Title: Metabolites identified in mouse HY19636 pancreatic cancer cells exposed to glutamine antagonists

HY19636 is a pancreatic ductal adenocarcinoma cell line derived from a genetically engineered mouse carrying an activated Kras allele and loss of one p53 copy in the pancreas. The cells were cultured in DMEM with dialyzed serum and treated with vehicle, 6-diazo-5-oxo-L-norleucine (DON) or its prodrug DRP-104 (sirpiglenastat). Both block the many enzymes that use glutamine as a carbon or nitrogen donor. Each sample was extracted in cold methanol, and metabolites were named by matching fragment spectra to libraries after HILIC LC-MS/MS, with identifications combined across conditions.

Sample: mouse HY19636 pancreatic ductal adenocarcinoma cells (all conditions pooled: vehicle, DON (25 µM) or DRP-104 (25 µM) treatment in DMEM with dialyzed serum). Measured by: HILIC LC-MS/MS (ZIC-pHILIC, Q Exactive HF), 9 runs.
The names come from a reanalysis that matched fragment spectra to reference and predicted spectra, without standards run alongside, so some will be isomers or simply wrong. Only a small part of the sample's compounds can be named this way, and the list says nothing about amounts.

• gamma-Glutamylcysteine; identified in 6 of 9 runs
• UDP; identified in 3 of 9 runs
• S-Adenosylhomocysteine; identified in 2 of 9 runs
• S-Adenosylmethionine; identified in 2 of 9 runs

This short list covers only a few of the cell's metabolites. S-adenosylmethionine and S-adenosylhomocysteine are the donor and by-product of cellular methylation reactions, and gamma-glutamylcysteine is the first intermediate in glutathione synthesis. UDP is the nucleotide that carries sugars in the UDP-sugars that supply glycosylation, and it is released when the sugar is transferred. The nine replicates are cultures of a single cell line derived from one mouse, not samples from separate animals.